**NUA/TPR/MLP1-2-like domain-containing protein (CHLRE_11g468356v5) in Chlamydomonas reinhardtii**

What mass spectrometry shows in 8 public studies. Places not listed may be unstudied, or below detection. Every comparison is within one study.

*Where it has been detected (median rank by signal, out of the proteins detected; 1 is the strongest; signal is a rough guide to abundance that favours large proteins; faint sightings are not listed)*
cultured cells; #1500 of 3400 (7 studies, 750 to 3600)

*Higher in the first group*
Chlamydomonas reinhardtii CC-4349 cells grown photoautotrophically | very low CO2 (24 h) vs high CO2, in wild type | 1.7x (n=6)

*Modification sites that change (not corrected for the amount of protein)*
S693 phosphorylation (CHLRE_11g468356v5): Chlamydomonas reinhardtii cells grown photoautotrophically in TP medium (strains CC-124, CC-125 and CC-4375 IFT46::YFP) | high light for 24 h vs normal light | 3.5x higher (n=12)